== SLP1, Uncharacterized protein SLP1, Saccharomyces cerevisiae [Q12232] ==

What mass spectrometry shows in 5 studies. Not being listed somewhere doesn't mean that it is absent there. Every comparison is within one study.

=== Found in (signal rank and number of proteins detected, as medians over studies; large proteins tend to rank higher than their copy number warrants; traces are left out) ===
- cultured cells — no. 2300 of 4000 (2 studies, 1900 to 2700)

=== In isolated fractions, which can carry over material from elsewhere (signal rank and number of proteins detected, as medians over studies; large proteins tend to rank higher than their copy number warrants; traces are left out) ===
- cultured cells, ER membranes, Rtn1 immunoisolation — no. 490 of 2300 (1 study)
- cultured cells, ER membranes, Elo3 immunoisolation — no. 510 of 2100 (1 study)

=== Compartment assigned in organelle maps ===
- endoplasmic reticulum — yeast cells

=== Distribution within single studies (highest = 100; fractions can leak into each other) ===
- fractions of cultured cells: ER membranes, Rtn1 immunoisolation 100, carbonate-washed membranes 17, crude membranes 7, whole 3

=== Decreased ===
- clarified lysate of Saccharomyces cerevisiae BY4742 cells from log-phase culture; desiccated and rehydrated soluble fraction vs total lysate: 5.6× (n=3)

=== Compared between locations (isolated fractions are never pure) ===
- Saccharomyces cerevisiae cells expressing Elo3 bait grown in SCD complete medium; Elo3-isolated ER membranes vs whole cell lysate: 14× higher (n=3)
- Saccharomyces cerevisiae cells expressing Rtn1 bait grown in SCD complete medium; Rtn1-isolated ER membranes vs whole cell lysate: 13× higher (n=3)